# PRA1F2 – PRA1 family protein F2, Arabidopsis thaliana

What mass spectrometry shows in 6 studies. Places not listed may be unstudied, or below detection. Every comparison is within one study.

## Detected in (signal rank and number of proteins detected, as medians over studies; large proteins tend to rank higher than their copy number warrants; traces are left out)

- seed  rank 1700 of 7800 (1 study)
- root  rank 1900 of 7600 (3 studies, 1200 to 3000)
- shoot  rank 3400 of 6100 (2 studies, 2900 to 3900)
- whole plant  rank 5900 of 10000 (1 study)

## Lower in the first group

- nitrogen starvation vs control with nitrogen, in atg5 knockout, in Arabidopsis thaliana plants: 3.8-fold (n=4)